== PA4778 (Uncharacterized HTH-type transcriptional regulator PA4778) in Pseudomonas aeruginosa ==

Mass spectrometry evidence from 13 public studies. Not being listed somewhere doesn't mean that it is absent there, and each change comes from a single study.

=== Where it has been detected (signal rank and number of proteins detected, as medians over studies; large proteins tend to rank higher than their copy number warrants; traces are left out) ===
- cultured cells [#1100 of 2800 (9 studies, middle half 900 to 1600)]
- cultured cells (Pseudomonas aeruginosa with Pseudomonas phage phiKZ) [#1700 of 3300 (1 study)]
- cultured cells (Pseudomonas aeruginosa with Pseudomonas phage WCHPA-P1) [#1800 of 3400 (1 study)]

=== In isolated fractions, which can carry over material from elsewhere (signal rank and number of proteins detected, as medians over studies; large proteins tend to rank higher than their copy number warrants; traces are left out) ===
- cultured cells, extracellular vesicles [#440 of 1800 (1 study)]
- cultured cells, membranes [#910 of 3600 (1 study)]

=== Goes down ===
- Pseudomonas aeruginosa clinical isolate LESB58 grown in cation-adjusted Mueller-Hinton broth; carbenicillin (4 h) vs untreated 4 h control: 2.6× (n=4)

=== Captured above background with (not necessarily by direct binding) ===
- probe-labelled, biotin-enriched proteins from Pseudomonas aeruginosa PAO1 cells; heme probe IW02 vs DMSO: quantified only in probe IW02 (n=4)
- probe-labelled, biotin-enriched proteins from Pseudomonas aeruginosa PAO1 cells; heme probe IW28 vs DMSO: quantified only in probe IW28 (n=4)